Arabidopsis thaliana XLT2 – Xyloglucan galactosyltransferase XLT2 [F4K6F1]

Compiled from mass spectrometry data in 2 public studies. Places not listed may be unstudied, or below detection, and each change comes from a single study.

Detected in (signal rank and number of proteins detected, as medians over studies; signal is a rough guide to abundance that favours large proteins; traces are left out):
  whole plant — no. 5100 of 10000 (1 study)

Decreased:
  seeds of Arabidopsis thaliana accession Col-0; imbibed (48 h) vs freshly harvested seeds, polysomal fraction: 4.9-fold (n=3)
  seeds of Arabidopsis thaliana accession Cvi-0; imbibed (48 h) vs after-ripened seeds, monosomal fraction: 6.2-fold (n=3)